## Homo sapiens TTC6 Tetratricopeptide repeat protein 6

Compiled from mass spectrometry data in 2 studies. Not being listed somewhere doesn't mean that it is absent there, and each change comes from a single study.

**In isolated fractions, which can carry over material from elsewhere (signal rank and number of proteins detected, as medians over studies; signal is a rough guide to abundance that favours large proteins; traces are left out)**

- MDA-MB-231 cells, mitochondria  #370 of 2100 (1 study)
- MCF-12F cells, mitochondria  #400 of 2100 (1 study)

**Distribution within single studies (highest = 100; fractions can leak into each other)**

- MDA-MB-231 cells mitochondria 100, MCF-12F cells mitochondria 69, T47D cells mitochondria 6

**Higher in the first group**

- CKD stage 5 vs healthy controls, in urine of adult people: 8.2-fold (n=6)